Title: Arabidopsis thaliana M10 (Late embryogenesis abundant protein M10)

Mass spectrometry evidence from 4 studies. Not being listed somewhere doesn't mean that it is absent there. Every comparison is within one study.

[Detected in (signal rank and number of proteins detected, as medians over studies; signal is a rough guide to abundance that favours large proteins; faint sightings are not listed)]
dry seed	no. 240 of 2800 (1 study)
seed	no. 1400 of 4400 (2 studies, 170 to 2500)

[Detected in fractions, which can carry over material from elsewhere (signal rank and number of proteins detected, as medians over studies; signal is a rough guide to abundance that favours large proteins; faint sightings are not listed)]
seed, polysomes	no. 160 of 5300 (1 study)
seed, monosomes	no. 800 of 6300 (1 study)

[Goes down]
seeds of Arabidopsis thaliana accession Col-0; imbibed (48 h) vs after-ripened seeds, monosomal fraction: quantified only in Col AR mono (n=3)
seeds of Arabidopsis thaliana accession Cvi-0; imbibed (48 h) vs after-ripened seeds, monosomal fraction: 27× (n=3)